Amino acids and related amines in the heart of sedentary adult female F344 rats

Hearts were taken from adult female Fischer 344 rats that served as sedentary controls in an endurance training study. For 8 weeks they were placed on a stationary treadmill on a schedule similar to that of the trained animals. Amino acids and related amines in the tissue homogenate were quantified by targeted LC-MS/MS against isotope-labelled standards.

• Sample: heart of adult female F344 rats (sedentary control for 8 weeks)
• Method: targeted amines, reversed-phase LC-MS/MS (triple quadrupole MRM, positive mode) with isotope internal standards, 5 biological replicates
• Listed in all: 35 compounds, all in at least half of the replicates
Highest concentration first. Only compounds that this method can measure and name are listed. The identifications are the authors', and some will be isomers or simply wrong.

• Taurine
• Glutamine
• Glutamic acid
• Aspartic acid
• Alanine
• Lysine
• Glycine
• Asparagine
• Phosphoethanolamine
• Serine
• Threonine
• Arginine
• Leucine
• Histidine
• Valine
• Citrulline
• Carnosine
• Phenylalanine
• Isoleucine
• Proline
• Tyrosine
• Methionine
• Ethanolamine
• Anserine
• Tryptophan
• Hydroxyproline
• 2-Aminobutyric acid
• Ornithine
• 1-Methylhistidine
• 4-Aminobutyric acid
• beta-Alanine
• Cystathionine
• Cysteine
• 2-Aminoadipic acid
• Sarcosine

Taurine, the most abundant free amino acid of cardiac muscle, heads the list, followed by glutamine, glutamate, aspartate and alanine. The muscle dipeptides carnosine and anserine are also measured at modest levels.